# Escherichia coli uppP (Undecaprenyl-diphosphatase)

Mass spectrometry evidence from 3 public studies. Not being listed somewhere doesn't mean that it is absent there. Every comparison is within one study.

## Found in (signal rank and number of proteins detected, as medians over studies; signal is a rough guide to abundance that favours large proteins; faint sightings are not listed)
  biofilm	#1600 of 2400 (1 study)

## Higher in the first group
  Escherichia coli K-12 MG1655 cells grown in Gutnick minimal medium and nitrogen-starved for 24 h; hfq deletion vs wild type: 1.7x (n=3)

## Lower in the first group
  Escherichia coli ATCC 25922 grown to early stationary phase in Mueller-Hinton broth; nitroxoline-resistant mutant M1 vs wild type: 1.6x (n=4)